# Chlamydomonas reinhardtii RBCS2 Ribulose bisphosphate carboxylase small subunit, chloroplastic 2 [P08475]

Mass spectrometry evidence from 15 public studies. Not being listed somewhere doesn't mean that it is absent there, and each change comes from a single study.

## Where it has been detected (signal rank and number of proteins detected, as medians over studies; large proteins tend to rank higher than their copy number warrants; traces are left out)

• cultured cells [rank 120 of 2100 (12 studies, middle half 46 to 530)]

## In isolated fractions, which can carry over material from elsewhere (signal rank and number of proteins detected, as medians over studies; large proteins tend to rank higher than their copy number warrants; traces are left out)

• chloroplasts, low-density membrane [rank 8 of 210 (1 study)]
• cultured cells, thylakoids [rank 29 of 2200 (1 study)]
• cultured cells, culture medium [rank 85 of 690 (1 study)]
• chloroplasts, thylakoid membranes [rank 99 of 380 (1 study)]